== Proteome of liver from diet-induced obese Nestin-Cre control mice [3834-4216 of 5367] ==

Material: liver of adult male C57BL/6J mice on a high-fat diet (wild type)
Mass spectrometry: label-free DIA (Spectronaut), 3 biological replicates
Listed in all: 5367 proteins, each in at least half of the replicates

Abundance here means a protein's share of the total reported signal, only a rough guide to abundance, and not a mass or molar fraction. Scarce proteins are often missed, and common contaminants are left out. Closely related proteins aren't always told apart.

3834. Adaptin ear-binding coat-associated protein 2 (Necap2)  8.1 ppm
3835. mRNA decay activator protein ZFP36L1 (Zfp36l1)  8.1 ppm
3836. Cathepsin F (Ctsf)  8.1 ppm
3837. EEF1A lysine methyltransferase 1 (Eef1akmt1)  8.1 ppm
3838. Nucleobindin-2 (Nucb2)  8.1 ppm
3839. Ubiquitin-like-conjugating enzyme ATG3 (Atg3)  8.1 ppm
3840. Transcription elongation factor, mitochondrial (Tefm)  8.1 ppm
3841. Intercellular adhesion molecule 1 (Icam1)  8.1 ppm
3842. Terminal uridylyltransferase 7 (Tut7)  8 ppm
3843. Nuclear pore complex protein Nup88 (Nup88)  8 ppm
3844. Cytosolic purine 5'-nucleotidase (Nt5c2)  8 ppm
3845. Nucleolar GTP-binding protein 2 (Gnl2)  8 ppm
3846. Retinol dehydrogenase 13 (Rdh13)  8 ppm
3847. Heterogeneous nuclear ribonucleoprotein A0 (Hnrnpa0)  8 ppm
3848. ERO1-like protein alpha (Ero1a)  8 ppm
3849. LIM domain-containing protein 1 (Limd1)  8 ppm
3850. Protein arginine methyltransferase NDUFAF7, mitochondrial (Ndufaf7)  8 ppm
3851. Growth factor receptor-bound protein 14 (Grb14)  8 ppm
3852. Patatin-like phospholipase domain-containing protein 6 (Pnpla6)  8 ppm
3853. CDP-diacylglycerol--glycerol-3-phosphate 3-phosphatidyltransferase, mitochondrial (Pgs1)  8 ppm
3854. CUGBP Elav-like family member 2 (Celf2)  8 ppm
3855. DNA replication licensing factor MCM3 (Mcm3)  7.9 ppm
3856. Enhancer of mRNA-decapping protein 4 (Edc4)  7.9 ppm
3857. RCC1-like G exchanging factor-like protein (Rcc1l)  7.9 ppm
3858. Serine/threonine-protein kinase PAK 3 (Pak3)  7.9 ppm
3859. Dual specificity mitogen-activated protein kinase kinase 7 (Map2k7)  7.9 ppm
3860. Phosphoinositide 3-kinase regulatory subunit 4 (Pik3r4)  7.9 ppm
3861. Interferon-induced helicase C domain-containing protein 1 (Ifih1)  7.9 ppm
3862. Cleavage and polyadenylation specificity factor subunit 2 (Cpsf2)  7.9 ppm
3863. Ras-related protein Rap-2b (Rap2b)  7.9 ppm
3864. Guanine nucleotide-binding protein G(q) subunit alpha (Gnaq)  7.9 ppm
3865. Cyclin-T1 (Ccnt1)  7.9 ppm
3866. Striatin-4 (Strn4)  7.9 ppm
3867. Ubiquitin-associated protein 2 (Ubap2)  7.8 ppm
3868. Ras suppressor protein 1 (Rsu1)  7.8 ppm
3869. Protein CASP (Cux1)  7.8 ppm
3870. Isoform of Q9WV70, Nucleolar complex protein 2 homolog (Noc2l)  7.8 ppm
3871. La-related protein 4B (Larp4b)  7.8 ppm
3872. Splicing factor 3A subunit 1 (Sf3a1)  7.8 ppm
3873. Serine/threonine-protein phosphatase 6 regulatory subunit 2 (Ppp6r2)  7.8 ppm
3874. E3 ubiquitin-protein ligase ARIH2 (Arih2)  7.8 ppm
3875. Nicotinamide/nicotinic acid mononucleotide adenylyltransferase 1 (Nmnat1)  7.8 ppm
3876. Monocarboxylate transporter 2 (Slc16a7)  7.8 ppm
3877. F-box/LRR-repeat protein 15 (Fbxl15)  7.8 ppm
3878. E3 ubiquitin-protein ligase TRIM32 (Trim32)  7.8 ppm
3879. Rho guanine nucleotide exchange factor 2 (Arhgef2)  7.8 ppm
3880. Gamma-tubulin complex component 3 (Tubgcp3)  7.8 ppm
3881. Dual specificity protein phosphatase 12 (Dusp12)  7.8 ppm
3882. Microtubule-associated serine/threonine-protein kinase 1 (Mast1)  7.8 ppm
3883. Signal-induced proliferation-associated 1-like protein 1 (Sipa1l1)  7.7 ppm
3884. Rho guanine nucleotide exchange factor (GEF) 11 (Arhgef11)  7.7 ppm
3885. DNA replication licensing factor MCM2 (Mcm2)  7.7 ppm
3886. pre-mRNA 3' end processing protein WDR33 (Wdr33)  7.7 ppm
3887. Homocysteine-responsive endoplasmic reticulum-resident ubiquitin-like domain member 2 protein (Herpud2)  7.7 ppm
3888. Cysteine protease ATG4B (Atg4b)  7.7 ppm
3889. Isoform of Q8C525, Protein MB21D2 (Mb21d2)  7.7 ppm
3890. DmX-like protein 2 (Dmxl2)  7.7 ppm
3891. Activated RNA polymerase II transcriptional coactivator p15 (Sub1)  7.7 ppm
3892. Nuclear receptor coactivator 5 (Ncoa5)  7.7 ppm
3893. MAP7 domain-containing protein 1 (Map7d1)  7.7 ppm
3894. Autotaxin (Enpp2)  7.7 ppm
3895. Protein Hikeshi (Hikeshi)  7.7 ppm
3896. Acetyl-coenzyme A transporter 1 (Slc33a1)  7.7 ppm
3897. 2-aminoethanethiol dioxygenase (Ado)  7.7 ppm
3898. E3 ubiquitin-protein transferase MAEA (Maea)  7.7 ppm
3899. Ankyrin repeat domain-containing protein SOWAHC (Sowahc)  7.7 ppm
3900. U4/U6 small nuclear ribonucleoprotein Prp3 (Prpf3)  7.7 ppm
3901. Carboxypeptidase D (Cpd)  7.6 ppm
3902. Extracellular matrix protein 1 (Ecm1)  7.6 ppm
3903. F-box-like/WD repeat-containing protein TBL1XR1 (Tbl1xr1)  7.6 ppm
3904. GLOBIN domain-containing protein (Hbq1b)  7.6 ppm
3905. EH domain-binding protein 1 (Ehbp1)  7.6 ppm, seen in 2 of 3
3906. Isoform of Q6S9I3, Kininogen 2 (Kng2)  7.6 ppm
3907. E3 ubiquitin-protein ligase RNF123 (Rnf123)  7.6 ppm
3908. Leucine-rich repeat-containing protein 40 (Lrrc40)  7.6 ppm
3909. tRNA methyltransferase 10 homolog C (Trmt10c)  7.6 ppm
3910. Coronin-1A (Coro1a)  7.6 ppm
3911. Myotubularin-related protein 5 (Sbf1)  7.6 ppm
3912. Phosphofurin acidic cluster sorting protein 1 (Pacs1)  7.6 ppm
3913. Germinal-center associated nuclear protein (Mcm3ap)  7.6 ppm
3914. Protein KTI12 homolog (Kti12)  7.6 ppm
3915. Intracellular hyaluronan-binding protein 4 (Habp4)  7.5 ppm
3916. Apoptosis inhibitor 5 (Api5)  7.5 ppm
3917. [Pyruvate dehydrogenase (acetyl-transferring)] kinase isozyme 3, mitochondrial (Pdk3)  7.5 ppm
3918. MTOR-associated protein MEAK7 (Meak7)  7.5 ppm
3919. Protein polybromo-1 (Pbrm1)  7.5 ppm
3920. Receptor-type tyrosine-protein phosphatase alpha (Ptpra)  7.5 ppm
3921. Arginine-hydroxylase NDUFAF5, mitochondrial (Ndufaf5)  7.5 ppm
3922. Golgi SNAP receptor complex member 2 (Gosr2)  7.5 ppm
3923. Protein phosphatase 1G (Ppm1g)  7.5 ppm
3924. Biogenesis of lysosome-related organelles complex 1 subunit 2 (Bloc1s2)  7.5 ppm
3925. Ankyrin repeat and LEM domain-containing protein 2 (Ankle2)  7.5 ppm
3926. Jupiter microtubule associated homolog 2 (Jpt2)  7.5 ppm
3927. NEDD4-like E3 ubiquitin-protein ligase WWP2 (Wwp2)  7.5 ppm
3928. Laminin subunit alpha-5 (Lama5)  7.5 ppm
3929. TBC1 domain family member 22A (Tbc1d22a)  7.5 ppm
3930. Protein C10 (Grcc10)  7.5 ppm
3931. E3 ubiquitin-protein ligase UBR3 (Ubr3)  7.5 ppm
3932. Epsin-1 (Epn1)  7.5 ppm
3933. Nuclear pore glycoprotein p62 (Nup62)  7.5 ppm
3934. Collagen alpha-5(VI) chain (Col6a5)  7.4 ppm
3935. SWI/SNF complex subunit SMARCC1 (Smarcc1)  7.4 ppm
3936. Ral guanine nucleotide dissociation stimulator-like 3 (Rgl3)  7.4 ppm
3937. DCC-interacting protein 13-alpha (Appl1)  7.4 ppm
3938. E3 ubiquitin-protein ligase RNF213 (Rnf213)  7.4 ppm
3939. Isoform of B8JJ69, RIKEN cDNA 2310061I04 gene (2310061I04Rik)  7.4 ppm
3940. EKC/KEOPS complex subunit Tp53rkb (Tp53rkb)  7.4 ppm
3941. Isoform of O08638, Myosin-11 (Myh11)  7.4 ppm
3942. Spectrin beta chain (Sptbn4)  7.4 ppm, seen in 2 of 3
3943. Snurportin-1 (Snupn)  7.4 ppm
3944. Protein MTSS 1 (Mtss1)  7.4 ppm
3945. Tetratricopeptide repeat protein 39B (Ttc39b)  7.4 ppm
3946. Polyphosphoinositide phosphatase (Fig4)  7.4 ppm
3947. Prefoldin subunit 3 (Vbp1)  7.4 ppm
3948. Gamma-adducin (Add3)  7.4 ppm
3949. RNA-binding protein 27 (Rbm27)  7.3 ppm
3950. E3 ubiquitin-protein ligase RBX1 (Rbx1)  7.3 ppm
3951. Nectin-2 (Nectin2)  7.3 ppm
3952. Stonin-2 (Ston2)  7.3 ppm
3953. 3-phosphoinositide-dependent protein kinase 1 (Pdpk1)  7.3 ppm
3954. Rab GTPase-binding effector protein 1 (Rabep1)  7.3 ppm
3955. Palmitoyltransferase ZDHHC5 (Zdhhc5)  7.3 ppm
3956. N-alpha-acetyltransferase 25, NatB auxiliary subunit (Naa25)  7.3 ppm
3957. Integrin alpha-6 (Itga6)  7.3 ppm
3958. Heat shock 70 kDa protein 12B (Hspa12b)  7.3 ppm
3959. Phosphatidate cytidylyltransferase, mitochondrial (Tamm41)  7.3 ppm
3960. Protein argonaute-2 (Ago2)  7.3 ppm
3961. Caveolae-associated protein 2 (Cavin2)  7.3 ppm
3962. Lactadherin (Mfge8)  7.3 ppm
3963. Dynamin-binding protein (Dnmbp)  7.3 ppm
3964. Glycerol-3-phosphate acyltransferase 4 (Gpat4)  7.3 ppm
3965. YTH domain-containing protein 1 (Ythdc1)  7.3 ppm
3966. Cyclin-Y (Ccny)  7.3 ppm
3967. Rab9 effector protein with kelch motifs (Rabepk)  7.3 ppm
3968. EGF domain-specific O-linked N-acetylglucosamine transferase (Eogt)  7.3 ppm
3969. Activating signal cointegrator 1 complex subunit 2 (Ascc2)  7.2 ppm
3970. Folylpolyglutamate synthase, mitochondrial (Fpgs)  7.2 ppm
3971. Calmodulin-regulated spectrin-associated protein 3 (Camsap3)  7.2 ppm
3972. Interleukin-1 receptor accessory protein (Il1rap)  7.2 ppm
3973. Ribosomal oxygenase 1 (Riox1)  7.2 ppm
3974. Cyclin-dependent kinase inhibitor 1B (Cdkn1b)  7.2 ppm
3975. Golgi-resident adenosine 3',5'-bisphosphate 3'-phosphatase (Bpnt2)  7.2 ppm
3976. Fragile X messenger ribonucleoprotein 1 (Fmr1)  7.2 ppm
3977. ARF GTPase-activating protein GIT1 (Git1)  7.2 ppm
3978. Intermembrane lipid transfer protein VPS13A (Vps13a)  7.2 ppm
3979. ATP-dependent RNA helicase DDX18 (Ddx18)  7.2 ppm
3980. Protein kinase C epsilon type (Prkce)  7.2 ppm
3981. PSME3-interacting protein (Psme3ip1)  7.2 ppm
3982. Ribose-5-phosphate isomerase (Rpia)  7.1 ppm
3983. Tetratricopeptide repeat protein 19, mitochondrial (Ttc19)  7.1 ppm
3984. Replication protein A 70 kDa DNA-binding subunit (Rpa1)  7.1 ppm
3985. Tyrosine-protein phosphatase non-receptor type 9 (Ptpn9)  7.1 ppm
3986. BCL2/adenovirus E1B 19 kDa protein-interacting protein 3 (Bnip3)  7.1 ppm
3987. Claudin domain-containing protein 1 (Cldnd1)  7.1 ppm
3988. Phosphoethanolamine/phosphocholine phosphatase (Phospho1)  7.1 ppm
3989. Protein BRICK1 (Brk1)  7.1 ppm
3990. Lactotransferrin (Ltf)  7.1 ppm
3991. Cytohesin-2 (Cyth2)  7.1 ppm, seen in 2 of 3
3992. Protein Noxp20 (Fam114a1)  7.1 ppm
3993. Delta-1-pyrroline-5-carboxylate synthase (Aldh18a1)  7.1 ppm
3994. ATP-dependent RNA helicase DDX51 (Ddx51)  7.1 ppm
3995. Breast cancer anti-estrogen resistance protein 1 (Bcar1)  7.1 ppm
3996. Heat shock 70 kDa protein 12A (Hspa12a)  7 ppm
3997. SUZ RNA-binding domain-containing (Szrd1)  7 ppm
3998. Rho-related GTP-binding protein RhoB (Rhob)  7 ppm
3999. Sodium/hydrogen exchanger 7 (Slc9a7)  7 ppm
4000. Reticulophagy regulator 2 (Retreg2)  7 ppm
4001. BRO1 domain-containing protein BROX (Brox)  7 ppm
4002. Cell adhesion molecule 1 (Cadm1)  7 ppm
4003. WD repeat-containing protein 37 (Wdr37)  7 ppm
4004. 40-kDa huntingtin-associated protein (F8a1)  7 ppm
4005. C-Jun-amino-terminal kinase-interacting protein 3 (Mapk8ip3)  7 ppm
4006. Arpin (Arpin)  7 ppm
4007. Ras-related protein Rab-31 (Rab31)  7 ppm
4008. Tafazzin (Tafazzin)  7 ppm
4009. Dedicator of cytokinesis protein 7 (Dock7)  7 ppm
4010. Disintegrin and metalloproteinase domain-containing protein 23 (Adam23)  7 ppm
4011. Protein EFR3 homolog A (Efr3a)  7 ppm
4012. Isoform of Q6PEE2, MIF4G domain-containing protein (Ctif)  7 ppm
4013. FUN14 domain-containing protein 2 (Fundc2)  7 ppm
4014. Obscurin (Obscn)  6.9 ppm
4015. Cleavage and polyadenylation specificity factor subunit 4 (Cpsf4)  6.9 ppm
4016. Protein tyrosine phosphatase type IVA 2 (Ptp4a2)  6.9 ppm
4017. Protein enabled homolog (Enah)  6.9 ppm
4018. Myc-associated zinc finger protein (Maz)  6.9 ppm
4019. Protein prenyltransferase alpha subunit repeat-containing 1 (Ptar1)  6.9 ppm
4020. Serine/threonine-protein kinase SIK3 (Sik3)  6.9 ppm
4021. FYVE, RhoGEF and PH domain-containing protein 6 (Fgd6)  6.9 ppm
4022. Leucine-rich repeat-containing protein 41 (Lrrc41)  6.9 ppm
4023. ADP-ribosylation factor-binding protein GGA3 (Gga3)  6.9 ppm
4024. COMM domain-containing protein 10 (Commd10)  6.9 ppm
4025. D-3-phosphoglycerate dehydrogenase (Phgdh)  6.9 ppm
4026. Serine/threonine-protein kinase MARK2 (Mark2)  6.9 ppm
4027. DNA-directed RNA polymerase II subunit RPB9 (Polr2i)  6.9 ppm
4028. Laminin subunit beta-1 (Lamb1)  6.8 ppm
4029. Phosphatidylinositol-3,5-bisphosphate 3-phosphatase MTMR14 (Mtmr14)  6.8 ppm
4030. Protein unc-45 homolog A (Unc45a)  6.8 ppm
4031. StAR-related lipid transfer protein 7, mitochondrial (Stard7)  6.8 ppm
4032. Myotubularin-related protein 9 (Mtmr9)  6.8 ppm
4033. Guanylate-binding protein 7 (Gbp7)  6.8 ppm
4034. Eukaryotic elongation factor 2 kinase (Eef2k)  6.8 ppm
4035. SRSF protein kinase 1 (Srpk1)  6.8 ppm
4036. NADH dehydrogenase [ubiquinone] 1 alpha subcomplex subunit 6 (Ndufa6)  6.8 ppm
4037. Cystatin-C (Cst3)  6.8 ppm
4038. Ubiquitin-associated protein 2-like (Ubap2l)  6.8 ppm
4039. Protein bassoon (Bsn)  6.8 ppm, seen in 2 of 3
4040. Nucleotide exchange factor SIL1 (Sil1)  6.8 ppm
4041. Complement component C6 (C6)  6.8 ppm
4042. Cytokine-like nuclear factor N-PAC (Glyr1)  6.8 ppm
4043. Sphingomyelin phosphodiesterase (Smpd1)  6.8 ppm
4044. CCR4-NOT transcription complex subunit 4 (Cnot4)  6.8 ppm
4045. RNA-binding protein Raly (Raly)  6.8 ppm
4046. RWD domain-containing protein 4 (Rwdd4)  6.8 ppm
4047. Major facilitator superfamily domain-containing protein 10 (Mfsd10)  6.8 ppm
4048. Beta,beta-carotene 15,15'-dioxygenase (Bco1)  6.7 ppm
4049. Autophagy-related protein 2 homolog A (Atg2a)  6.7 ppm
4050. Isoform of P34152, Non-specific protein-tyrosine kinase (Ptk2)  6.7 ppm
4051. ER membrane protein complex subunit 10 (Emc10)  6.7 ppm
4052. Serine/threonine-protein kinase MRCK alpha (Cdc42bpa)  6.7 ppm
4053. BLOC-1-related complex subunit 5 (Borcs5)  6.7 ppm
4054. Hexokinase-3 (Hk3)  6.7 ppm
4055. Trimeric intracellular cation channel type A (Tmem38a)  6.7 ppm, seen in 2 of 3
4056. NFX1-type zinc finger-containing protein 1 (Znfx1)  6.7 ppm
4057. Ig kappa chain V-II region 7S34.1 (Igkv2-137)  6.7 ppm
4058. Ras-related protein Rap-2c (Rap2c)  6.7 ppm
4059. Syntaxin-binding protein 2 (Stxbp2)  6.7 ppm
4060. Integrin alpha-L (Itgal)  6.7 ppm
4061. Mitogen-activated protein kinase 8 (Mapk8)  6.7 ppm
4062. Set1/Ash2 histone methyltransferase complex subunit ASH2 (Ash2l)  6.7 ppm
4063. 3-oxo-5-alpha-steroid 4-dehydrogenase 1 (Srd5a1)  6.7 ppm
4064. Cyclin-dependent kinase 6 (Cdk6)  6.7 ppm
4065. Fatty acid CoA ligase Acsl3 (Acsl3)  6.6 ppm
4066. Isoform of O55126, NIPSNAP domain-containing protein (Nipsnap2)  6.6 ppm
4067. Ras GTPase-activating protein 3 (Rasa3)  6.6 ppm
4068. RNA-binding protein 26 (Rbm26)  6.6 ppm
4069. Isoform of Q9R0I7, YLP motif-containing protein 1 (Ylpm1)  6.6 ppm
4070. Translocation protein SEC62 (Sec62)  6.6 ppm
4071. G-protein coupled receptor-associated protein LMBRD2 (Lmbrd2)  6.6 ppm
4072. Ubiquitin carboxyl-terminal hydrolase 40 (Usp40)  6.6 ppm
4073. Isoform of Q9DBZ1, Inhibitor of nuclear factor kappa-B kinase-interacting protein (Ikbip)  6.6 ppm
4074. RNA-binding protein 10 (Rbm10)  6.6 ppm
4075. BTB/POZ domain-containing adapter for CUL3-mediated RhoA degradation protein 3 (Kctd10)  6.6 ppm
4076. Abl interactor 1 (Abi1)  6.5 ppm
4077. Chromobox protein homolog 3 (Cbx3)  6.5 ppm
4078. E3 ubiquitin-protein ligase RNF170 (Rnf170)  6.5 ppm
4079. Collagen alpha-2(V) chain (Col5a2)  6.5 ppm
4080. tRNA (guanine(26)-N(2))-dimethyltransferase (Trmt1)  6.5 ppm
4081. Pleckstrin homology domain-containing family O member 2 (Plekho2)  6.5 ppm
4082. Glycogen synthase kinase-3 alpha (Gsk3a)  6.5 ppm
4083. AT-rich interactive domain-containing protein 1A (Arid1a)  6.5 ppm
4084. Receptor-type tyrosine-protein phosphatase gamma (Ptprg)  6.5 ppm, seen in 2 of 3
4085. Ketosamine-3-kinase (Fn3krp)  6.5 ppm
4086. Erlin-1 (Erlin1)  6.5 ppm
4087. Isoform of Q6RHR9, Membrane-associated guanylate kinase, WW and PDZ domain-containing protein 1 (Magi1)  6.5 ppm, seen in 2 of 3
4088. Arf-GAP with Rho-GAP domain, ANK repeat and PH domain-containing protein 3 (Arap3)  6.5 ppm
4089. DNA-directed RNA polymerase II subunit RPB3 (Polr2c)  6.5 ppm
4090. Ubiquitin-like protein 5 (Ubl5)  6.5 ppm
4091. Ras-related protein Rab-30 (Rab30)  6.5 ppm
4092. Protein phosphatase Mn(2+)-dependent 1K (Ppm1k)  6.5 ppm
4093. Isoform of Q6Q477, Calcium-transporting ATPase (Atp2b4)  6.5 ppm
4094. Isoform of Q8CFX3, Protocadherin 1 (Pcdh1)  6.5 ppm
4095. Negative elongation factor B (Nelfb)  6.5 ppm
4096. RNA polymerase II-associated protein 3 (Rpap3)  6.5 ppm
4097. Golgi-associated plant pathogenesis-related protein 1 (Glipr2)  6.5 ppm
4098. Transforming growth factor-beta receptor-associated protein 1 (Tgfbrap1)  6.5 ppm
4099. Predicted gene, 56451 (ENSMUSG00000116563)  6.5 ppm
4100. Serine/threonine-protein kinase TAO1 (Taok1)  6.5 ppm
4101. Importin subunit alpha-5 (Kpna1)  6.4 ppm
4102. Rho GTPase-activating protein 23 (Arhgap23)  6.4 ppm
4103. Integrator complex subunit 1 (Ints1)  6.4 ppm
4104. F-actin-capping protein subunit alpha-1 (Capza1)  6.4 ppm
4105. Dolichol-phosphate mannosyltransferase subunit 3 (Dpm3)  6.4 ppm
4106. Amidophosphoribosyltransferase (Ppat)  6.4 ppm
4107. Scavenger receptor cysteine-rich type 1 protein M130 (Cd163)  6.4 ppm
4108. Isoform of Q61595, Rib_recp_KP_reg domain-containing protein (Ktn1)  6.4 ppm
4109. XIAP-associated factor 1 (Xaf1)  6.4 ppm
4110. Lysosomal phospholipase A and acyltransferase (Pla2g15)  6.4 ppm
4111. N-alpha-acetyltransferase 20 (Naa20)  6.4 ppm
4112. Telomeric repeat-binding factor 2 (Terf2)  6.4 ppm
4113. Kelch-like protein 22 (Klhl22)  6.4 ppm
4114. Serum amyloid A-1 protein (Saa1)  6.4 ppm
4115. Alpha-ketoglutarate-dependent dioxygenase FTO (Fto)  6.4 ppm
4116. Guanylate-binding protein 2 (Gbp2)  6.4 ppm
4117. Isoform of Q9WVL2, Signal transducer and activator of transcription (Stat2)  6.4 ppm
4118. UV radiation resistance-associated protein (Uvrag)  6.4 ppm
4119. Solute carrier family 25 member 35 (Slc25a35)  6.4 ppm
4120. NEDD8-conjugating enzyme UBE2F (Ube2f)  6.4 ppm
4121. N-acetylgalactosamine-6-sulfatase (Galns)  6.4 ppm
4122. Laminin subunit beta-2 (Lamb2)  6.3 ppm
4123. GTP-binding protein Rheb (Rheb)  6.3 ppm
4124. Gamma-enolase (Eno2)  6.3 ppm
4125. Sodium-coupled neutral amino acid transporter 3 (Slc38a3)  6.3 ppm
4126. Serine/threonine-protein kinase B-raf (Braf)  6.3 ppm
4127. Isoform of Q9QYC0, Aldolase_II domain-containing protein (Add1)  6.3 ppm
4128. Inositol polyphosphate multikinase (Ipmk)  6.3 ppm
4129. Alpha-endosulfine (Ensa)  6.3 ppm
4130. Ras-related protein Rab-22A (Rab22a)  6.3 ppm
4131. Dipeptidyl peptidase 8 (Dpp8)  6.3 ppm
4132. Cell adhesion molecule 4 (Cadm4)  6.3 ppm
4133. Striatin-interacting protein 1 (Strip1)  6.3 ppm
4134. Isoform of G5E8K5, Ankyrin-3 (Ank3)  6.3 ppm
4135. Cytochrome c oxidase assembly protein COX19 (Cox19)  6.3 ppm
4136. Mechanosensitive cation channel TMEM63B (Tmem63b)  6.2 ppm
4137. Isoform of E9PWR4, DMAP_binding domain-containing protein (Dip2c)  6.2 ppm
4138. Methyltransferase HEMK2 (Hemk2)  6.2 ppm
4139. Ubiquilin-4 (Ubqln4)  6.2 ppm
4140. Isoform of Q8CHU3, ENTH domain-containing protein (Epn2)  6.2 ppm, seen in 2 of 3
4141. RNA polymerase II subunit A C-terminal domain phosphatase SSU72 (Ssu72)  6.2 ppm
4142. Geranylgeranyl transferase type-2 subunit beta (Rabggtb)  6.2 ppm
4143. Uncharacterized protein KIAA0513 (Kiaa0513)  6.2 ppm
4144. Histone H2B type 3-B (H2bc26/H2bu2)  6.2 ppm, seen in 2 of 3
4145. FERM domain-containing protein 8 (Frmd8)  6.2 ppm
4146. Bridging integrator 2 (Bin2)  6.2 ppm
4147. Tensin-3 (Tns3)  6.2 ppm
4148. 1-phosphatidylinositol 4,5-bisphosphate phosphodiesterase gamma-1 (Plcg1)  6.2 ppm
4149. Protein Niban 2 (Niban2)  6.2 ppm
4150. Actin-binding protein WASF2 (Wasf2)  6.2 ppm
4151. Septin-6 (Septin6)  6.2 ppm
4152. 5'-3' exonuclease PLD4 (Pld4)  6.2 ppm
4153. Isoform of Q80TR1, Adhesion G protein-coupled receptor L1 (Adgrl1)  6.2 ppm, seen in 2 of 3
4154. Ubiquitin-like protein 3 (Ubl3)  6.2 ppm
4155. Emerin (Emd)  6.2 ppm
4156. High mobility group protein B3 (Hmgb3)  6.2 ppm
4157. Prostaglandin F2 receptor negative regulator (Ptgfrn)  6.1 ppm
4158. Alsin (Als2)  6.1 ppm
4159. Ribosomal protein S6 kinase beta-2 (Rps6kb2)  6.1 ppm
4160. Receptor-type tyrosine-protein phosphatase epsilon (Ptpre)  6.1 ppm
4161. Isoform of Q148V7, RAB11-binding protein RELCH (Relch)  6.1 ppm
4162. 4-hydroxy-2-oxoglutarate aldolase, mitochondrial (Hoga1)  6.1 ppm
4163. Beta-taxilin (Txlnb)  6.1 ppm, seen in 2 of 3
4164. Coiled-coil domain-containing protein 9 (Ccdc9)  6.1 ppm
4165. Sorting nexin-33 (Snx33)  6.1 ppm
4166. Transmembrane protein 222 (Tmem222)  6.1 ppm
4167. Hsp90 co-chaperone Cdc37-like 1 (Cdc37l1)  6.1 ppm
4168. Ras-related GTP-binding protein D (Rragd)  6.1 ppm
4169. Ufm1-specific protease 1 (Ufsp1)  6.1 ppm
4170. Cytochrome c oxidase subunit 7A1, mitochondrial (Cox7a1)  6.1 ppm
4171. RAS p21 protein activator 1 (Rasa1)  6.1 ppm
4172. E3 ubiquitin-protein ligase CBL (Cbl)  6.1 ppm
4173. Peroxisome proliferator-activated receptor alpha (Ppara)  6.1 ppm
4174. CD151 antigen (Cd151)  6.1 ppm
4175. Rho guanine nucleotide exchange factor 10-like protein (Arhgef10l)  6 ppm
4176. Putative monooxygenase p33MONOX (P33monox)  6 ppm
4177. Nuclear pore complex protein Nup214 (Nup214)  6 ppm
4178. WD repeat-containing protein 7 (Wdr7)  6 ppm
4179. Biorientation of chromosomes in cell division protein 1-like 1 (Bod1l)  6 ppm
4180. COMM domain-containing protein 4 (Commd4)  6 ppm
4181. Ig-like domain-containing protein (Ighv1-31)  6 ppm
4182. TRIO and F-actin-binding protein (Triobp)  6 ppm
4183. Cyclin-dependent kinase 17 (Cdk17)  6 ppm
4184. Protein Red (Ik)  6 ppm
4185. Glucose 1,6-bisphosphate synthase (Pgm2l1)  6 ppm
4186. Transforming growth factor beta-1-induced transcript 1 protein (Tgfb1i1)  6 ppm
4187. Carnosine N-methyltransferase (Carnmt1)  6 ppm
4188. Isoform of Q80XD1, Chimaerin (Chn2)  6 ppm
4189. Phosphatidate phosphatase LPIN1 (Lpin1)  6 ppm
4190. Translation initiation factor IF-3, mitochondrial (Mtif3)  6 ppm
4191. Cilia- and flagella-associated protein 36 (Cfap36)  6 ppm
4192. Syntaxin-binding protein 3 (Stxbp3)  6 ppm
4193. Cation-dependent mannose-6-phosphate receptor (M6pr)  6 ppm
4194. Integrin alpha-8 (Itga8)  6 ppm
4195. Isoform of Q8C092, Transcription initiation factor TFIID subunit 5 (Taf5)  6 ppm
4196. Isoform of Q9WVR4, Fragile X mental retardation syndrome-related protein 2 (Fxr2)  6 ppm
4197. Ribosomal oxygenase 2 (Riox2)  6 ppm
4198. Gamma-taxilin (Txlng)  6 ppm
4199. Mitogen-activated protein kinase kinase kinase 5 (Map3k5)  5.9 ppm
4200. Isoform of Q8CIG8, Protein arginine N-methyltransferase 5 (Prmt5)  5.9 ppm
4201. Adhesion G protein-coupled receptor L2 (Adgrl2)  5.9 ppm
4202. Centrosomal protein of 170 kDa (Cep170)  5.9 ppm
4203. Nucleoside diphosphate-linked moiety X motif 6 (Nudt6)  5.9 ppm
4204. Mediator of RNA polymerase II transcription subunit 15 (Med15)  5.9 ppm
4205. Type 1 phosphatidylinositol 4,5-bisphosphate 4-phosphatase (Pip4p1)  5.9 ppm
4206. Alpha- and gamma-adaptin-binding protein p34 (Aagab)  5.9 ppm
4207. Protein phosphatase 1L (Ppm1l)  5.9 ppm
4208. Reticulocalbin-1 (Rcn1)  5.9 ppm
4209. Splicing regulator ARVCF (Arvcf)  5.9 ppm
4210. Unconventional myosin-Vb (Myo5b)  5.9 ppm
4211. Calcium-activated chloride channel regulator 3A-1 (Clca3a1)  5.9 ppm
4212. DNA-directed RNA polymerase II subunit GRINL1A (Polr2m)  5.9 ppm
4213. Ubiquitin carboxyl-terminal hydrolase 30 (Usp30)  5.9 ppm
4214. Disks large-associated protein 4 (Dlgap4)  5.9 ppm
4215. Vascular endothelial growth factor receptor 3 (Flt4)  5.9 ppm
4216. Dematin (Dmtn)  5.9 ppm, seen in 2 of 3